== sbcC – Nuclease SbcCD subunit C, Escherichia coli ==

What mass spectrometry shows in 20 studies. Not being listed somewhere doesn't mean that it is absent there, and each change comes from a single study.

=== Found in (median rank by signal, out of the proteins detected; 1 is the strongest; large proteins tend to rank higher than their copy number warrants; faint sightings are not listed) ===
cultured cells (Escherichia coli with Escherichia virus T7); rank 1000 of 2700 (1 study)
cultured cells; rank 1200 of 2100 (15 studies, middle half 970 to 1300)

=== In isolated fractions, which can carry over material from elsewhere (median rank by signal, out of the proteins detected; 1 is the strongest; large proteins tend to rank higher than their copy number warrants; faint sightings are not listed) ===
cultured cells, protein aggregates; rank 460 of 2400 (1 study)

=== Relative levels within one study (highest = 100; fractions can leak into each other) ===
fractions of cultured cells: membrane vesicles 100, membrane vesicles, gradient fraction 8 97, membrane vesicles, gradient fraction 11 78, membrane vesicles, gradient fraction 10 77, down to membrane vesicles, gradient fraction 4 56

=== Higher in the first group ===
Escherichia coli BW25113 cultures carrying the pMW118 vector; ssrA deletion vs wild type, both with pMW118 vector: quantified only in ΔssrA (n=3)
Escherichia coli K-12 DH5α cells grown in M9LB medium; exponential phase vs lag phase: 1.5x (n=3)
Escherichia coli K-12 MG1655 cultures; lon E240K suppressor vs rnpA49 parent, both at 40 C: 1.4x (n=2)
Escherichia coli K-12 MG1655 cultures; 5x rnpA49 amplification vs rnpA49 parent, both at 40 C: 1.5x (n=2)

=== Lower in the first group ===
Escherichia coli K-12 cells; norvaline added vs no addition, editing-deficient IleRS: 1.6x (n=4)
Escherichia coli K-12 MG1655 cells grown in Gutnick minimal medium and nitrogen-starved for 24 h; hfq deletion vs wild type: 1.3x (n=3)